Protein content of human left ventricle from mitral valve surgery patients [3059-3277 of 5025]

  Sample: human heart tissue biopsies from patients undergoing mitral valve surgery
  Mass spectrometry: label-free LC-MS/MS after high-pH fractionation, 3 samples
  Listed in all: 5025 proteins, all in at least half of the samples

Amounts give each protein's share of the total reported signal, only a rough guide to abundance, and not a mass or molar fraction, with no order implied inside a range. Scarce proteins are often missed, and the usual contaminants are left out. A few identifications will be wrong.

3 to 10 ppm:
  AARS2 [Q5JTZ9]
  ACAP2 [Q15057]
  ACP6 [Q9NPH0]
  ACTR10 [Q9NZ32]
  AKT1S1 [Q96B36]
  ALKBH7 [Q9BT30]
  AP1M1 [Q9BXS5]
  AP3D1 [ENSP00000347416]
  APIP [Q96GX9]
  APOM [O95445]
  ARFGEF2 [Q9Y6D5]
  ARHGAP5 [Q13017]
  ARL2 [P36404]
  ASAP2 [O43150]
  ATP11A [P98196]
  ATRN [O75882]
  BAD [Q92934]
  BASP1 [P80723]
  BNIP1 [Q12981]
  BRCC3 [P46736]
  BST1 [Q10588]
  C11orf68 [Q9H3H3]
  C14orf105 [ENSP00000392368]
  CALCOCO1 [Q9P1Z2]
  CALCOCO2 [Q13137]
  CARD19 [Q96LW7]
  CCDC43 [Q96MW1]
  CDC37L1 [Q7L3B6]
  CHMP6 [Q96FZ7]
  CLEC16A [Q2KHT3]
  COA5 [Q86WW8]
  CRBN [Q96SW2]
  CTPS2 [Q9NRF8]
  CUEDC1 [Q9NWM3]
  DBN1 [Q16643]
  DCAF11 [Q8TEB1]
  DCAKD [Q8WVC6]
  DCPS [Q96C86]
  DIAPH2 [O60879]
  DMPK [Q09013]
  DMTN [Q08495]
  DNAJB2 [P25686]
  DNAJB6 [O75190]
  DNAJC10 [Q8IXB1]
  DTD1 [Q8TEA8]
  EDC4 [Q6P2E9]
  EGLN1 [Q9GZT9]
  EIF2B2 [P49770]
  EIF2B5 [ENSP00000273783]
  EIPR1 [Q53HC9]
  ELAC2 [Q9BQ52]
  ELP2 [Q6IA86]
  ENPP4 [Q9Y6X5]
  EOGT [Q5NDL2]
  EPB41L1 [Q9H4G0]
  ERGIC1 [Q969X5]
  ERLEC1 [Q96DZ1]
  EWSR1 [Q01844]
  FAM3C [Q92520]
  FBXW2 [Q9UKT8]
  FKBP9 [O95302]
  FTO [Q9C0B1]
  GAPVD1 [Q14C86]
  GCLM [P48507]
  GGA1 [Q9UJY5]
  GLYR1 [Q49A26]
  GM2A [P17900]
  GOLGA5 [Q8TBA6]
  GRK2 [P25098]
  GRN [P28799]
  GTF2I [P78347]
  GTPBP10 [A4D1E9]
  HAAO [P46952]
  HDGFL2 [Q7Z4V5]
  HSDL1 [Q3SXM5]
  HTATIP2 [Q9BUP3]
  HTD2 [P86397]
  HYPK [Q9NX55]
  ICA1 [Q05084]
  IFIT5 [Q13325]
  IGF2BP2 [Q9Y6M1]
  IGSF8 [Q969P0]
  IQGAP2 [Q13576]
  IRAG1 [Q9Y6F6]
  ISYNA1 [Q9NPH2]
  JAK1 [P23458]
  JCHAIN [P01591]
  KIF21A [Q7Z4S6]
  KPNA1 [P52294]
  KRAS [P01116]
  LANCL2 [Q9NS86]
  LEMD2 [Q8NC56]
  LIMA1 [Q9UHB6]
  LIMD1 [Q9UGP4]
  LRRFIP1 [Q32MZ4]
  LRRFIP2 [Q9Y608]
  LSM12 [Q3MHD2]
  LSM8 [O95777]
  MAGED2 [Q9UNF1]
  MAP1LC3A [Q9H492]
  MAPK8IP3 [Q9UPT6]
  MGMT [ENSP00000302111]
  MICAL3 [Q7RTP6]
  MID1 [O15344]
  MIEF1 [Q9NQG6]
  MOB1A/MOB1B [Q9H8S9]
  MRC1 [P22897]
  MRE11 [P49959]
  MRPL35 [Q9NZE8]
  MTA1 [Q13330]
  MTARC1 [Q5VT66]
  MTHFD2L [Q9H903]
  MTPAP [Q9NVV4]
  NELFB [Q8WX92]
  NFIA [Q12857]
  NMD3 [Q96D46]
  NSDHL [Q15738]
  NT5E [P21589]
  NUDCD2 [Q8WVJ2]
  NUDT14 [O95848]
  NUDT16 [Q96DE0]
  NUDT5 [Q9UKK9]
  NUP133 [Q8WUM0]
  ODR4 [Q5SWX8]
  OSBPL8 [Q9BZF1]
  PACSIN1 [Q9BY11]
  PAFAH1B3 [Q15102]
  PARVB [Q9HBI1]
  PAWR [Q96IZ0]
  PBDC1 [Q9BVG4]
  PCID2 [Q5JVF3]
  PCM1 [Q15154]
  PDCD4 [Q53EL6]
  PDCL3 [Q9H2J4]
  PDS5B [Q9NTI5]
  PELO [Q9BRX2]
  PHF5A [Q7RTV0]
  PLA2G15 [Q8NCC3]
  PLCG1 [P19174]
  PLPP7 [Q8NBV4]
  PNKD [Q8N490]
  POFUT2 [Q9Y2G5]
  PPP1CC [P36873]
  PPTC7 [Q8NI37]
  PRKAG1 [P54619]
  PRKCD [Q05655]
  PRPF6 [O94906]
  PSME3 [P61289]
  PTX3 [P26022]
  PYM1 [Q9BRP8]
  QTRT1 [Q9BXR0]
  RAB35 [Q15286]
  RAB6B [Q9NRW1]
  RAB8A [P61006]
  RABL3 [Q5HYI8]
  RASIP1 [Q5U651]
  RBM12 [Q9NTZ6]
  RBM4/RBM4B [Q9BWF3]
  RBP7 [Q96R05]
  RETN [Q9HD89]
  RGS6 [P49758]
  RHOB [P62745]
  RIC8A [Q9NPQ8]
  RNF14 [Q9UBS8]
  RNF181 [Q9P0P0]
  RPE [Q96AT9]
  RPTOR [Q8N122]
  SCN7A [ENSP00000386796]
  SEC62 [Q99442]
  SEH1L [Q96EE3]
  SEL1L [Q9UBV2]
  SELENOO [Q9BVL4]
  SELENOP [P49908]
  SERPINA5 [P05154]
  SLC4A3 [P48751]
  SMC2 [O95347]
  SNRPF [P62306]
  SPART [Q8N0X7]
  SRR [Q9GZT4]
  SRSF11 [Q05519]
  SRSF5 [Q13243]
  STAU2 [Q9NUL3]
  STMN2 [Q93045]
  SUN1 [O94901]
  TAB1 [Q15750]
  TACC1 [O75410]
  TARS2 [Q9BW92]
  TBC1D13 [Q9NVG8]
  TBC1D2B [Q9UPU7]
  TBCD [Q9BTW9]
  TBCE [Q15813]
  THEM6 [Q8WUY1]
  TIMM29 [Q9BSF4]
  TMEM223 [A0PJW6]
  TMEM256 [Q8N2U0]
  TNPO2 [O14787]
  TP53RK [Q96S44]
  TPD52L1 [Q16890]
  TRAK1 [Q9UPV9]
  TRIAP1 [O43715]
  TRIM32 [Q13049]
  TUBB3 [Q13509]
  U2SURP [O15042]
  UBE2F [Q969M7]
  UBR3 [ENSP00000396068]
  USP28 [Q96RU2]
  VAMP2 [P63027]
  VAT1L [Q9HCJ6]
  VMA22 [Q96NT0]
  WDR48 [Q8TAF3]
  WIPI2 [Q9Y4P8]
  XPO7 [Q9UIA9]
  YKT6 [O15498]
  YLPM1 [P49750]
  YTHDF3 [ENSP00000478490]
  ZC3HAV1 [Q7Z2W4]
  ZNF207 [O43670]
  ZNRD2 [O60232]
  ZW10 [O43264]